== SAP30BP, SAP30 binding protein in Sus scrofa ==

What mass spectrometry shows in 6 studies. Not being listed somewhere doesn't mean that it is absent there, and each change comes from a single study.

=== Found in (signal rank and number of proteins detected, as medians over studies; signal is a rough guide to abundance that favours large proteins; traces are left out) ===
- sperm	#620 of 1700 (1 study)
- pancreatic ductal organoids	#2500 of 8300 (1 study)
- pancreas	#3400 of 6900 (1 study)
- granulosa cells	#2800 of 4300 (1 study)
- longissimus dorsi muscle	#3500 of 5100 (1 study)
- anterior pituitary cells	#4100 of 6400 (1 study)

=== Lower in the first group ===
- 6 months vs 0 months old, large-body Lijiang pigs, in longissimus dorsi muscle of large-body Lijiang pigs: 1.8-fold (n=3)